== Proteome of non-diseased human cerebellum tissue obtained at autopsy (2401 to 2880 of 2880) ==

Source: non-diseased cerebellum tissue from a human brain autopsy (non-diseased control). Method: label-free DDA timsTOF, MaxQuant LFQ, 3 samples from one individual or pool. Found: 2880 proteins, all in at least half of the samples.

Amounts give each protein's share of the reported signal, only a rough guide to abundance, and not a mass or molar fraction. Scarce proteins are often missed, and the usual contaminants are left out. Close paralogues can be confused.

gene	protein	share (ppm)
USP46/USP12	Ubiquitin carboxyl-terminal hydrolase 46	21
EXOC6B	Exocyst complex component 6B	21
NCK1	SH2/SH3 adapter protein NCK1	21
RPL18	Large ribosomal subunit protein eL18	21
RABEP1	Rab GTPase-binding effector protein 1	21
MSRA	Mitochondrial peptide methionine sulfoxide reductase	21
UBR4	E3 ubiquitin-protein ligase UBR4	21
POLR2A	DNA-directed RNA polymerase II subunit RPB1	21
FNTB	Protein farnesyltransferase subunit beta	21
TRPM3	Transient receptor potential cation channel subfamily M member 3	20
RASGRF1	Ras-specific guanine nucleotide-releasing factor 1	20
CAPRIN1	Caprin-1	20
AGPS	Alkyldihydroxyacetonephosphate synthase, peroxisomal	20
ADSL	Adenylosuccinate lyase	20
ABCA5	Cholesterol transporter ABCA5	20
RPS24	Small ribosomal subunit protein eS24	20
RAB33A	Ras-related protein Rab-33A	20
ERMP1	Endoplasmic reticulum metallopeptidase 1	20
OPTN	Optineurin	20
PDE1B	Dual specificity calcium/calmodulin-dependent 3',5'-cyclic nucleotide phosphodiesterase 1B	20
GRIA1	Glutamate receptor 1	20
EIF1/EIF1B	Eukaryotic translation initiation factor 1	20
KIFBP	KIF-binding protein	20
LGI3	Leucine-rich repeat LGI family member 3	20
TMX3	Protein disulfide-isomerase TMX3	20
GRM3	Metabotropic glutamate receptor 3	20
PRUNE1	Exopolyphosphatase PRUNE1	20
SLC38A1	Sodium-coupled neutral amino acid symporter 1	20
CHCHD6	MICOS complex subunit MIC25	20
ENAH	Protein enabled homolog	20
PLAA	Phospholipase A-2-activating protein	20
AAMP	Angio-associated migratory cell protein	20
ZC2HC1A	Zinc finger C2HC domain-containing protein 1A	20
ZMPSTE24	CAAX prenyl protease 1 homolog	20
STK11	Serine/threonine-protein kinase STK11	20
LRRFIP2	Leucine-rich repeat flightless-interacting protein 2	20
POLR2B	DNA-directed RNA polymerase II subunit RPB2	20
PLXNA1	Plexin-A1	20
UROD	Uroporphyrinogen decarboxylase	20
SLC9A1	Sodium/hydrogen exchanger 1	20
ALG5	Dolichyl-phosphate beta-glucosyltransferase	20
PITPNM1	Membrane-associated phosphatidylinositol transfer protein 1	20
NHERF2	Na(+)/H(+) exchange regulatory cofactor NHE-RF2	20
NCKIPSD	NCK-interacting protein with SH3 domain	20
PRRT3	Proline-rich transmembrane protein 3	20
TMA7	Translation machinery-associated protein 7	20
LYRM7	Complex III assembly factor LYRM7	19
ARHGAP44	Rho GTPase-activating protein 44	19
PCDHGC3	Protocadherin gamma-C3	19
EXOC7	Exocyst complex component 7	19
RPL35	Large ribosomal subunit protein uL29	19
CLINT1	Clathrin interactor 1	19
MAP3K5	Mitogen-activated protein kinase kinase kinase 5	19
BCAR1	Breast cancer anti-estrogen resistance protein 1	19
GMPR	GMP reductase 1	19
MTARC1	Mitochondrial amidoxime-reducing component 1	19
PCBD2	Pterin-4-alpha-carbinolamine dehydratase 2	19
ADGRG1	Adhesion G-protein coupled receptor G1	19
STRN3	Striatin-3	19
DLGAP1	Disks large-associated protein 1	19
SLC25A42	Mitochondrial coenzyme A transporter SLC25A42	19
LMBRD1	Lysosomal cobalamin transport escort protein LMBD1	19
ATP8A2	Phospholipid-transporting ATPase IB	19
PLCH2	1-phosphatidylinositol 4,5-bisphosphate phosphodiesterase eta-2	19
ATCAY	Caytaxin	19
EIF3B	Eukaryotic translation initiation factor 3 subunit B	19
ASPSCR1	Tether containing UBX domain for GLUT4	19
ZYX	Zyxin	19
EIF3F	Eukaryotic translation initiation factor 3 subunit F	19
EFNB2	Ephrin-B2	19
ERAP1	Endoplasmic reticulum aminopeptidase 1	19
RAB13	Ras-related protein Rab-13	19
DERA	Deoxyribose-phosphate aldolase	19
SERBP1	SERPINE1 mRNA-binding protein 1	19
DHTKD1	2-oxoadipate dehydrogenase complex component E1	19
GART	Trifunctional purine biosynthetic protein adenosine-3	19
PACSIN3	Protein kinase C and casein kinase substrate in neurons protein 3	19
ELMO2	Engulfment and cell motility protein 2	18
NBEA	Neurobeachin	18
SORT1	Sortilin	18
KIF3A	Kinesin-like protein KIF3A	18
CAB39L	Calcium-binding protein 39-like	18
AJM1	Apical junction component 1 homolog	18
NUP210	Nuclear pore membrane glycoprotein 210	18
RGS6	Regulator of G-protein signaling 6	18
CYGB	Cytoglobin	18
EIF2B1	Translation initiation factor eIF2B subunit alpha	18
RPS9	Small ribosomal subunit protein uS4	18
AFDN	Afadin	18
AKT3	RAC-gamma serine/threonine-protein kinase	18
COPB2	Coatomer subunit beta'	18
SPCS1	Signal peptidase complex subunit 1	18
LACTB	Serine beta-lactamase-like protein LACTB, mitochondrial	18
LRPAP1	Alpha-2-macroglobulin receptor-associated protein	18
C8orf82	UPF0598 protein C8orf82	18
GALC	Galactocerebrosidase	18
PYGL	Glycogen phosphorylase, liver form	18
CPSF7	Cleavage and polyadenylation specificity factor subunit 7	18
ADHFE1	Hydroxyacid-oxoacid transhydrogenase, mitochondrial	18
PGS1	CDP-diacylglycerol--glycerol-3-phosphate 3-phosphatidyltransferase, mitochondrial	18
PACS2	Phosphofurin acidic cluster sorting protein 2	18
PPP1R3F	Protein phosphatase 1 regulatory subunit 3F	17
NINJ1	Ninjurin-1	17
PANX1	Pannexin-1	17
CASTOR2	Cytosolic arginine sensor for mTORC1 subunit 2	17
UGGT1	UDP-glucose:glycoprotein glucosyltransferase 1	17
PLXNC1	Plexin-C1	17
DHRS7B	Dehydrogenase/reductase SDR family member 7B	17
RPL10	Large ribosomal subunit protein uL16	17
SHISA6	Protein shisa-6	17
AGO1	Protein argonaute-1	17
NT5E	5'-nucleotidase	17
UPF1	Regulator of nonsense transcripts 1	17
ZER1	Protein zer-1 homolog	17
NIPSNAP3B	Protein NipSnap homolog 3B	17
AARSD1	Alanyl-tRNA editing protein Aarsd1	17
RCAN1	Calcipressin-1	17
XPOT	Exportin-T	17
GNS	N-acetylglucosamine-6-sulfatase	17
HSD17B11	Estradiol 17-beta-dehydrogenase 11	17
FAM171B	Protein FAM171B	17
SKIC8	Superkiller complex protein 8	17
FARSA	Phenylalanine--tRNA ligase alpha subunit	17
TBCE	Tubulin-specific chaperone E	17
CP	Ceruloplasmin	17
SLC4A8	Electroneutral sodium bicarbonate exchanger 1	17
IQSEC3	IQ motif and SEC7 domain-containing protein 3	17
MTOR	Serine/threonine-protein kinase mTOR	17
CEP170B	Centrosomal protein of 170 kDa protein B	17
GFOD1	Glucose-fructose oxidoreductase domain-containing protein 1	17
RALGAPB	Ral GTPase-activating protein subunit beta	17
RAE1	mRNA export factor RAE1	17
DNAJA4	DnaJ homolog subfamily A member 4	17
SUMF2	Inactive C-alpha-formylglycine-generating enzyme 2	16
DAB2IP	Disabled homolog 2-interacting protein	16
APBA2	Amyloid-beta A4 precursor protein-binding family A member 2	16
SERPINB9	Serpin B9	16
TTLL12	Tubulin--tyrosine ligase-like protein 12	16
COQ8A	Atypical kinase COQ8A, mitochondrial	16
ABRAXAS2	BRISC complex subunit Abraxas 2	16
KPNA1	Importin subunit alpha-5	16
RAB3GAP2	Rab3 GTPase-activating protein non-catalytic subunit	16
SLC27A1	Long-chain fatty acid transport protein 1	16
SF3B5	Splicing factor 3B subunit 5	16
MFN2	Mitofusin-2	16
RIMS3	Regulating synaptic membrane exocytosis protein 3	16
ACSF3	Malonate--CoA ligase ACSF3, mitochondrial	16
SEC23B	Protein transport protein Sec23B	16
PKP4	Plakophilin-4	16
DIRAS1	GTP-binding protein Di-Ras1	16
CNNM3	Metal transporter CNNM3	16
MACROD2	ADP-ribose glycohydrolase MACROD2	16
IDI1	Isopentenyl-diphosphate Delta-isomerase 1	16
SEC61A1	Protein transport protein Sec61 subunit alpha isoform 1	16
HECW2	E3 ubiquitin-protein ligase HECW2	16
DNAJB11	DnaJ homolog subfamily B member 11	16
FCSK	L-fucose kinase	16
HECTD4	Probable E3 ubiquitin-protein ligase HECTD4	16
PPP1R2/PPP1R2B	Protein phosphatase inhibitor 2	16
NOS1	Nitric oxide synthase 1	16
RAB3IP	Rab-3A-interacting protein	16
TIMM9	Mitochondrial import inner membrane translocase subunit Tim9	16
THOC3	THO complex subunit 3	16
ADK	Adenosine kinase	16
SLC25A20	Mitochondrial carnitine/acylcarnitine carrier protein	16
MMS19	MMS19 nucleotide excision repair protein homolog	16
OCRL	Inositol polyphosphate 5-phosphatase OCRL	16
ABHD17B	Alpha/beta hydrolase domain-containing protein 17B	16
PTGFRN	Prostaglandin F2 receptor negative regulator	16
HDAC6	Protein deacetylase HDAC6	16
PI4K2A	Phosphatidylinositol 4-kinase type 2-alpha	16
GRIK2	Glutamate receptor ionotropic, kainate 2	16
LYPLAL1	Lysophospholipase-like protein 1	16
CPT1A	Carnitine O-palmitoyltransferase 1, liver isoform	16
CDH20	Cadherin-20	16
WASF1	Actin-binding protein WASF1	16
CDH15	Cadherin-15	16
MYCBP	c-Myc-binding protein	15
BTF3L4	Transcription factor BTF3 homolog 4	15
PPP6R3	Serine/threonine-protein phosphatase 6 regulatory subunit 3	15
CAMSAP2	Calmodulin-regulated spectrin-associated protein 2	15
PPP1R11	E3 ubiquitin-protein ligase PPP1R11	15
KTN1	Kinectin	15
COPB1	Coatomer subunit beta	15
BID	BH3-interacting domain death agonist	15
ARHGAP35	Rho GTPase-activating protein 35	15
RANBP6	Ran-binding protein 6	15
LMAN2	Vesicular integral-membrane protein VIP36	15
RPE	Ribulose-phosphate 3-epimerase	15
STX8	Syntaxin-8	15
VCPIP1	Deubiquitinating protein VCPIP1	15
GMPS	GMP synthase [glutamine-hydrolyzing]	15
PITPNC1	Cytoplasmic phosphatidylinositol transfer protein 1	15
PALM2AKAP2	PALM2-AKAP2 fusion protein	15
EPB42	Protein 4.2	15
GOSR2	Golgi SNAP receptor complex member 2	15
CAMKV	CaM kinase-like vesicle-associated protein	15
WASHC5	WASH complex subunit 5	15
VLDLR	Very low-density lipoprotein receptor	15
FAM98A	Protein FAM98A	15
DERL1	Derlin-1	15
SHMT2	Serine hydroxymethyltransferase, mitochondrial	15
RPS8	Small ribosomal subunit protein eS8	15
ZYG11B	Protein zyg-11 homolog B	15
STAT5B	Signal transducer and activator of transcription 5B	15
PRPS2	Ribose-phosphate pyrophosphokinase 2	15
ALG2	Alpha-1,3/1,6-mannosyltransferase ALG2	15
KCNMA1	Calcium-activated potassium channel subunit alpha-1	15
PLCB3	1-phosphatidylinositol 4,5-bisphosphate phosphodiesterase beta-3	15
APC	Adenomatous polyposis coli protein	15
SLC30A9	Proton-coupled zinc antiporter SLC30A9, mitochondrial	15
CPSF6	Cleavage and polyadenylation specificity factor subunit 6	15
BBOX1	Gamma-butyrobetaine dioxygenase	15
ARHGAP5	Rho GTPase-activating protein 5	15
GNPAT	Dihydroxyacetone phosphate acyltransferase	15
SNAPIN	SNARE-associated protein Snapin	15
GIPC1	PDZ domain-containing protein GIPC1	15
DOCK9	Dedicator of cytokinesis protein 9	15
EIF2B4	Translation initiation factor eIF2B subunit delta	15
UBAC1	Ubiquitin-associated domain-containing protein 1	15
BTN2A1	Butyrophilin subfamily 2 member A1	15
EIF3C/EIF3CL	Eukaryotic translation initiation factor 3 subunit C	14
PPP2R5A	Serine/threonine-protein phosphatase 2A 56 kDa regulatory subunit alpha isoform	14
ADAP1	Arf-GAP with dual PH domain-containing protein 1	14
SSB	Lupus La protein	14
ARHGEF10L	Rho guanine nucleotide exchange factor 10-like protein	14
CSDC2	Cold shock domain-containing protein C2	14
CHID1	Chitinase domain-containing protein 1	14
BTF3	Transcription factor BTF3	14
COPG1	Coatomer subunit gamma-1	14
LGI4	Leucine-rich repeat LGI family member 4	14
RABGAP1L	Rab GTPase-activating protein 1-like	14
ARCN1	Coatomer subunit delta	14
VPS11	Vacuolar protein sorting-associated protein 11 homolog	14
MPRIP	Myosin phosphatase Rho-interacting protein	14
EHBP1	EH domain-binding protein 1	14
MPP7	MAGUK p55 subfamily member 7	14
STX5	Syntaxin-5	14
TIMM29	Mitochondrial import inner membrane translocase subunit Tim29	14
SRP54	Signal recognition particle subunit SRP54	14
OLFM1	Noelin	14
SPIRE1	Protein spire homolog 1	14
RANBP3	Ran-binding protein 3	14
PSPC1	Paraspeckle component 1	14
MON2	Protein MON2 homolog	14
NINJ2	Ninjurin-2	14
MINK1	Misshapen-like kinase 1	14
EIF3E	Eukaryotic translation initiation factor 3 subunit E	14
OGFRL1	Opioid growth factor receptor-like protein 1	14
RRAS	Ras-related protein R-Ras	14
RPA2	Replication protein A 32 kDa subunit	14
TAOK1	Serine/threonine-protein kinase TAO1	14
RAB3B	Ras-related protein Rab-3B	14
PIK3R4	Phosphoinositide 3-kinase regulatory subunit 4	13
PIK3CA	Phosphatidylinositol 4,5-bisphosphate 3-kinase catalytic subunit alpha isoform	13
GAN	Gigaxonin	13
PPP1R21	Protein phosphatase 1 regulatory subunit 21	13
ODR4	Protein odr-4 homolog	13
UBL3	Ubiquitin-like protein 3	13
CCDC127	Coiled-coil domain-containing protein 127	13
SHANK2	SH3 and multiple ankyrin repeat domains protein 2	13
ADPGK	ADP-dependent glucokinase	13
ITPKA	Inositol-trisphosphate 3-kinase A	13
CHMP7	Charged multivesicular body protein 7	13
GOLM1	Golgi membrane protein 1	13
WDR20	WD repeat-containing protein 20	13
PHKB	Phosphorylase b kinase regulatory subunit beta	13
SHF	SH2 domain-containing adapter protein F	13
LIMCH1	LIM and calponin homology domains-containing protein 1	13
OPA3	Optic atrophy 3 protein	13
GPRIN3	G protein-regulated inducer of neurite outgrowth 3	13
SIGMAR1	Sigma non-opioid intracellular receptor 1	13
CAMK1	Calcium/calmodulin-dependent protein kinase type 1	13
CLPTM1L	Lipid scramblase CLPTM1L	13
MROH1	Maestro heat-like repeat-containing protein family member 1	13
NDC1	Nucleoporin NDC1	13
CDH18	Cadherin-18	13
POLR2C	DNA-directed RNA polymerase II subunit RPB3	13
CXADR	Coxsackievirus and adenovirus receptor	13
PARVA	Alpha-parvin	12
HMBS	Porphobilinogen deaminase	12
CTPS1	CTP synthase 1	12
DHRS13	Dehydrogenase/reductase SDR family member 13	12
EIF3A	Eukaryotic translation initiation factor 3 subunit A	12
ATP2C1	Calcium-transporting ATPase type 2C member 1	12
GUCY1B1	Guanylate cyclase soluble subunit beta-1	12
MARK3	MAP/microtubule affinity-regulating kinase 3	12
VPS53	Vacuolar protein sorting-associated protein 53 homolog	12
TRAPPC10	Trafficking protein particle complex subunit 10	12
NTPCR	Cancer-related nucleoside-triphosphatase	12
DMXL1	DmX-like protein 1	12
FBXL16	F-box/LRR-repeat protein 16	12
WNK2	Serine/threonine-protein kinase WNK2	12
WWOX	WW domain-containing oxidoreductase	12
SEH1L	Nucleoporin SEH1	12
ARRB2	Beta-arrestin-2	12
LMBRD2	G-protein coupled receptor-associated protein LMBRD2	12
COPE	Coatomer subunit epsilon	12
EVL	Ena/VASP-like protein	12
SRP68	Signal recognition particle subunit SRP68	12
TMEM209	Transmembrane protein 209	12
NUP35	Nucleoporin NUP35	12
AKR1C1	Aldo-keto reductase family 1 member C1	12
DPP10	Inactive dipeptidyl peptidase 10	12
GPR89B/GPR89A	Golgi pH regulator B	12
COPA	Coatomer subunit alpha	11
TNPO2	Transportin-2	11
TBC1D9B	TBC1 domain family member 9B	11
SCYL1	N-terminal kinase-like protein	11
BCR	Breakpoint cluster region protein	11
PPM1F	Protein phosphatase 1F	11
COPS7B	COP9 signalosome complex subunit 7b	11
VAMP4	Vesicle-associated membrane protein 4	11
CNTN4	Contactin-4	11
CPT2	Carnitine O-palmitoyltransferase 2, mitochondrial	11
DPY19L3	Protein C-mannosyl-transferase DPY19L3	11
RAP2C	Ras-related protein Rap-2c	11
RGS7BP	Regulator of G-protein signaling 7-binding protein	11
SVOP	Synaptic vesicle 2-related protein	11
GSDME	Gasdermin-E	11
GSTK1	Glutathione S-transferase kappa 1	11
SCAMP2	Secretory carrier-associated membrane protein 2	11
NAA15	N-alpha-acetyltransferase 15, NatA auxiliary subunit	11
SPG7	Mitochondrial inner membrane m-AAA protease component paraplegin	11
MCCC1	Methylcrotonoyl-CoA carboxylase subunit alpha, mitochondrial	11
SLC25A40	Mitochondrial glutathione transporter SLC25A40	11
INPPL1	Phosphatidylinositol 3,4,5-trisphosphate 5-phosphatase 2	11
MGRN1	E3 ubiquitin-protein ligase MGRN1	11
ACBD3	Golgi resident protein GCP60	11
GDE1	Glycerophosphodiester phosphodiesterase 1	11
ALOX5	Polyunsaturated fatty acid 5-lipoxygenase	11
PAIP1	Polyadenylate-binding protein-interacting protein 1	11
SMYD3	Histone-lysine N-methyltransferase SMYD3	11
RIMOC1	RAB7A-interacting MON1-CCZ1 complex subunit 1	11
PLXDC2	Plexin domain-containing protein 2	11
SCYL2	SCY1-like protein 2	11
ABHD11	sn-1-specific diacylglycerol lipase ABHD11	11
RARS1	Arginine--tRNA ligase, cytoplasmic	11
TJP1	Tight junction protein 1	10
KCNA3	Potassium voltage-gated channel subfamily A member 3	10
KIAA1549L	UPF0606 protein KIAA1549L	10
MINDY2	Ubiquitin carboxyl-terminal hydrolase MINDY-2	10
RNF170	E3 ubiquitin-protein ligase RNF170	10
MARK2	Serine/threonine-protein kinase MARK2	10
DSP	Desmoplakin	10
KCNJ3	G protein-activated inward rectifier potassium channel 1	10
IFIT5	Interferon-induced protein with tetratricopeptide repeats 5	10
SCLY	Selenocysteine lyase	10
TAPT1	Transmembrane anterior posterior transformation protein 1 homolog	10
TATDN1	Deoxyribonuclease TATDN1	10
NLGN3	Neuroligin-3	10
ZFR	Zinc finger RNA-binding protein	10
WDFY3	WD repeat and FYVE domain-containing protein 3	9.9
ABHD6	Monoacylglycerol lipase ABHD6	9.9
DRG1	Developmentally-regulated GTP-binding protein 1	9.8
DAGLB	Diacylglycerol lipase-beta	9.8
AVL9	Late secretory pathway protein AVL9 homolog	9.8
PXK	PX domain-containing protein kinase-like protein	9.8
BABAM1	BRISC and BRCA1-A complex member 1	9.7
SMPD3	Sphingomyelin phosphodiesterase 3	9.5
MAST1	Microtubule-associated serine/threonine-protein kinase 1	9.5
FRY	Protein furry homolog	9.5
VPS33A	Vacuolar protein sorting-associated protein 33A	9.4
AMPD3	AMP deaminase 3	9.4
PLEKHA6	Pleckstrin homology domain-containing family A member 6	9.4
ANP32B	Acidic leucine-rich nuclear phosphoprotein 32 family member B	9.4
TUBGCP2	Gamma-tubulin complex component 2	9.3
RGS20	Regulator of G-protein signaling 20	9.3
NQO1	NAD(P)H dehydrogenase [quinone] 1	9.2
TSC2	Tuberin	9.2
RAB30	Ras-related protein Rab-30	9.1
TMEM178A	Transmembrane protein 178A	9
CTNND1	Catenin delta-1	9
ITGA6	Integrin alpha-6	8.9
MAGI1	Membrane-associated guanylate kinase, WW and PDZ domain-containing protein 1	8.8
PPAT	Amidophosphoribosyltransferase	8.8
ANO10	Anoctamin-10	8.7
ABCB7	Iron-sulfur clusters transporter ABCB7, mitochondrial	8.5
UMPS	Uridine 5'-monophosphate synthase	8.5
AGFG1	Arf-GAP domain and FG repeat-containing protein 1	8.5
SRRM1	Serine/arginine repetitive matrix protein 1	8.3
PICK1	PRKCA-binding protein	8.3
VWA5A	von Willebrand factor A domain-containing protein 5A	8.3
HCN1	Potassium/sodium hyperpolarization-activated cyclic nucleotide-gated channel 1	8.3
TANGO2	Transport and Golgi organization protein 2 homolog	8.2
UFL1	E3 UFM1-protein ligase 1	8.2
ANKS1B	Ankyrin repeat and sterile alpha motif domain-containing protein 1B	8.2
ACSL1	Long-chain-fatty-acid--CoA ligase 1	8.2
TMEM87A	Transmembrane protein 87A	8
MTSS1	Protein MTSS 1	8
MAN2C1	Alpha-mannosidase 2C1	7.9
GLCE	D-glucuronyl C5-epimerase	7.9
WDR11	WD repeat-containing protein 11	7.9
VPS18	Vacuolar protein sorting-associated protein 18 homolog	7.9
MRPS27	Small ribosomal subunit protein mS27	7.8
PLCL1	Inactive phospholipase C-like protein 1	7.7
ISCU	Iron-sulfur cluster assembly enzyme ISCU	7.6
NUMA1	Nuclear mitotic apparatus protein 1	7.5
PRPF19	Pre-mRNA-processing factor 19	7.5
U2AF2	Splicing factor U2AF 65 kDa subunit	7.5
MTMR6	Phosphatidylinositol-3,5-bisphosphate 3-phosphatase MTMR6	7.5
TNC	Tenascin	7.4
ATL3	Atlastin-3	7.3
GMPPA	Mannose-1-phosphate guanylyltransferase regulatory subunit alpha	7.3
LARS1	Leucine--tRNA ligase, cytoplasmic	7.3
GOLM2	Protein GOLM2	7.3
GABRB3	Gamma-aminobutyric acid receptor subunit beta-3	7.3
AGAP2	Arf-GAP with GTPase, ANK repeat and PH domain-containing protein 2	7.2
BAD	Bcl2-associated agonist of cell death	7.1
RIMS2	Regulating synaptic membrane exocytosis protein 2	7.1
POLR2J/POLR2J3/POLR2J2	DNA-directed RNA polymerase II subunit RPB11-a	7.1
SLMAP	Sarcolemmal membrane-associated protein	7.1
CCDC32	Coiled-coil domain-containing protein 32	7
OLFM3	Noelin-3	7
PLXNA2	Plexin-A2	7
PYCARD	Apoptosis-associated speck-like protein containing a CARD	6.9
MOCS2	Molybdopterin synthase catalytic subunit	6.9
AIFM3	Apoptosis-inducing factor 3	6.9
DOCK7	Dedicator of cytokinesis protein 7	6.8
RPTOR	Regulatory-associated protein of mTOR	6.7
OSGEP	tRNA N6-adenosine threonylcarbamoyltransferase	6.7
MARS1	Methionine--tRNA ligase, cytoplasmic	6.7
SRP72	Signal recognition particle subunit SRP72	6.7
TMEM266	Transmembrane protein 266	6.7
SLC66A2	Solute carrier family 66 member 2	6.6
CSTF3	Cleavage stimulation factor subunit 3	6.6
RASA3	Ras GTPase-activating protein 3	6.5
ARHGEF12	Rho guanine nucleotide exchange factor 12	6.5
FLNB	Filamin-B	6.5
EIF2AK2	Interferon-induced, double-stranded RNA-activated protein kinase	6.5
BZW1	eIF5-mimic protein 2	6.5
MTMR12	Myotubularin-related protein 12	6.4
USP24	Ubiquitin carboxyl-terminal hydrolase 24	6.4
TECPR1	Tectonin beta-propeller repeat-containing protein 1	6.4
CUL4A	Cullin-4A	6.3
PLBD2	Putative phospholipase B-like 2	6.2
GPT	Alanine aminotransferase 1	6.2
LPCAT1	Lysophosphatidylcholine acyltransferase 1	6.2
RPL13A	Large ribosomal subunit protein uL13	6.1
HDHD5	Haloacid dehalogenase-like hydrolase domain-containing 5	5.8
FLII	Protein flightless-1 homolog	5.8
PKLR	Pyruvate kinase PKLR	5.7
ITPK1	Inositol-tetrakisphosphate 1-kinase	5.7
CCDC177	Coiled-coil domain-containing protein 177	5.7
HNRNPH2	Heterogeneous nuclear ribonucleoprotein H2	5.7
PDP1	[Pyruvate dehydrogenase [acetyl-transferring]]-phosphatase 1, mitochondrial	5.3
FAHD2B	Oxaloacetate tautomerase FAHD2B, mitochondrial	5.1
SNAP47	Synaptosomal-associated protein 47	5
PPP1R12C	Protein phosphatase 1 regulatory subunit 12C	5
SYNRG	Synergin gamma	4.9
EARS2	Nondiscriminating glutamyl-tRNA synthetase EARS2, mitochondrial	4.9
BRINP1	BMP/retinoic acid-inducible neural-specific protein 1	4.8
LSS	Lanosterol synthase	4.8
KCNK1	Potassium channel subfamily K member 1	4.7
CLIP3	CAP-Gly domain-containing linker protein 3	4.7
NARS2	Asparaginyl-tRNA synthetase	4.6
NCLN	BOS complex subunit NCLN	4.6
PLA2G6	85/88 kDa calcium-independent phospholipase A2	4.5
SYNGAP1	Ras/Rap GTPase-activating protein SynGAP	4.5
CACNB3	Voltage-dependent L-type calcium channel subunit beta-3	4.4
GPRIN2	G protein-regulated inducer of neurite outgrowth 2	4.4
DMWD	Dystrophia myotonica WD repeat-containing protein	4.2
KXD1	KxDL motif-containing protein 1	4.1
TRIM25	E3 ubiquitin/ISG15 ligase TRIM25	4.1
PUF60	Poly(U)-binding-splicing factor PUF60	4
SGPL1	Sphingosine-1-phosphate lyase 1	3.9
NUP188	Nucleoporin NUP188	3.8
SEC24B	Protein transport protein Sec24B	3.7
PDPR	Pyruvate dehydrogenase phosphatase regulatory subunit, mitochondrial	3.5
STX2	Syntaxin-2	3.4
ABCF1	ATP-binding cassette sub-family F member 1	3.4
SUCLG2	Succinate--CoA ligase [GDP-forming] subunit beta, mitochondrial	3.4
DNAJC13	DnaJ homolog subfamily C member 13	3.2
PRMT1	Protein arginine N-methyltransferase 1	3.2
LARP1	La-related protein 1	2.9
GFM1	Elongation factor G, mitochondrial	2.8
DIAPH1	Protein diaphanous homolog 1	2.8
PMPCB	Mitochondrial-processing peptidase subunit beta	2.7
SNX9	Sorting nexin-9	2
SKIC3	Superkiller complex protein 3	1.2